# Abcg1 ATP-binding cassette sub-family G member 1, Mus musculus

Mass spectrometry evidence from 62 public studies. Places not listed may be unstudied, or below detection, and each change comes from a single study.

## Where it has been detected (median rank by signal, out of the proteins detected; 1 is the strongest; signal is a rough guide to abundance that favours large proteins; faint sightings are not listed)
• liver-recruited macrophages | #650 of 4600 (1 study)
• alveolar macrophages | #1100 of 4000 (1 study)
• bone marrow-derived dendritic cells | #1100 of 2600 (1 study)
• bone marrow-derived dendritic cells (Mus musculus with Murine coronavirus) | #1400 of 2600 (1 study)
• N9 microglia | #2700 of 6300 (1 study)
• naive CD4+ T cells | #2100 of 3800 (1 study)
• immortalized bone marrow-derived macrophages | #2800 of 6300 (1 study)
• MIN6 cells | #3600 of 8300 (1 study)
• RAW264.7 cells | #3100 of 6200 (1 study)
• kidney | #4100 of 11000 (1 study)
• CD4+ T cells | #3600 of 7100 (1 study)
• splenic red pulp macrophages | #3400 of 6400 (1 study)
• IMG microglial cells | #3900 of 7700 (2 studies, 3500 to 4200)
• cerebellum | #3700 of 6900 (3 studies, 3600 to 4700)
• thymus | #3900 of 7900 (2 studies, 3700 to 4200)
• prefrontal cortex | #3200 of 5100 (1 study)
• cortical astrocytes | #3700 of 6500 (1 study)
• activated CD4+ T cells | #3100 of 4400 (1 study)
• corpus callosum | #3100 of 4500 (1 study)
• J774A.1 cells | #3600 of 5900 (1 study)
• thalamus | #4400 of 8800 (1 study)
• hippocampus | #4300 of 8400 (1 study)
• CD8 T cells | #3800 of 6500 (2 studies)
• gonadal white adipocytes | #4200 of 7600 (1 study)
• spinal cord macrophages | #4500 of 8400 (1 study)
• spleen | #4500 of 8300 (5 studies, 2800 to 5600)
• Ba/F3 cells | #3800 of 5700 (1 study)
• bone marrow-derived macrophages | #4000 of 6400 (4 studies, 2400 to 4400)
• pancreas | #4600 of 7900 (1 study)
• T cells | #4000 of 6100 (1 study)
• retina | #4500 of 7300 (1 study)
• lung | #5000 of 9100 (3 studies, 4600 to 5700)
• liver sinusoidal endothelial cells | #4200 of 6500 (1 study)
• brain | #4800 of 7500 (9 studies, middle half 4100 to 5200)
• striatum | #5100 of 8300 (2 studies, 4800 to 5500)
• microglia | #4700 of 7000 (1 study)
• ML-1 cells | #4800 of 7000 (1 study)
• lymph node T cells | #4800 of 7000 (1 study)
• glomeruli | #6200 of 9700 (1 study)
• cerebral cortex | #5800 of 8600 (1 study)
• visceral adipose tissue | #5900 of 8700 (1 study)

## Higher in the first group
• GATA-2 -77 enhancer mutant vs wild type — FACS-sorted blood progenitor cells from mice — 1.8× (n=3)
• Compound 27 Elovl1 inhibitor (7 days) vs vehicle — membrane fraction of bone marrow cells from INR leukemic mice co-cultured with bone marrow endothelial cells — 2.4× (n=3)
• 4 weeks vs 1 week of age — brain of C57BL/6J mice — 2.4× (n=9)
• interleukin-4 (24 h) vs untreated, in Kdm5b knockout cells — immortalized adult-derived mouse microglial (IMG) cells — 1.8× (n=3)
• CDAHFD vs regular chow — liver of mice — 1.6× (n=6)
• 2% cholesterol vs none, both Coasy ASO on CDAHFD — liver of mice — 2.2× (n=6)
• LPS (100 ng/ml, 24 h) vs untrained — macrophages differentiated in culture from mouse Hoxb8 progenitors with M-CSF — 1.8× (n=4)
• poly(I:C) (10 µg/ml, 24 h) vs untrained — macrophages differentiated in culture from mouse Hoxb8 progenitors with M-CSF — 2× (n=4)
• IL-4 vs untreated — cultured primary mouse mast cells — 4.8× (n=4)
• IgE and IL-4 vs untreated — cultured primary mouse mast cells — 5.9× (n=4)
• IL-4 and IL-33 vs untreated — cultured primary mouse mast cells — 5× (n=4)
• IgE, IL-4 and IL-33 vs untreated — cultured primary mouse mast cells — 3.9× (n=4)
• 4 weeks vs 1 week of age — spleen of C57BL/6J mice — 2× (n=10)

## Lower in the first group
• activated vs naive — primary B cells from mouse lymph nodes — quantified only in Naive (n=3)
• LPS and IL-4 (24 h) vs naive — CD19+ B cells sorted from lymph nodes of adult C57BL/6 mice — 5.9× (n=3)
• anti-CD40 (40 h) vs naive — B cells purified from lymph nodes of adult C57BL/6 mice — quantified only in naive (n=3)
• anti-CD40 + IL-4 (40 h) vs naive — B cells purified from lymph nodes of adult C57BL/6 mice — 4.4× (n=3)
• anti-IgM (40 h) vs naive — B cells purified from lymph nodes of adult C57BL/6 mice — quantified only in naive (n=3)
• anti-IgM + anti-CD40 (40 h) vs naive — B cells purified from lymph nodes of adult C57BL/6 mice — quantified only in naive (n=3)
• anti-IgM + IL-4 (40 h) vs naive — B cells purified from lymph nodes of adult C57BL/6 mice — 5× (n=3)
• methyl beta-cyclodextrin (24 h) vs vehicle — membrane fraction of bone marrow cells from INR leukemic mice cultured ex vivo — 2.5× (n=3)
• lysolecithin lesion at 7 dpi vs no injection — corpus callosum of mice — quantified only in 0 dpi control (n=4)
• high-fat diet-induced obesity vs chow-fed control — inguinal white adipose tissue of adult male C57BL/6J mice — quantified only in chow control (n=5)
• Mycobacterium tuberculosis infection (MOI 5, 24 h) vs uninfected — J774.2 mouse macrophage cells — 1.9× (n=3)

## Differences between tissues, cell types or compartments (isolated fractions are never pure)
• kidney vs brain — Mus musculus — 1.5× higher (n=2)
• liver vs brain — Mus musculus — 1.5× higher (n=2)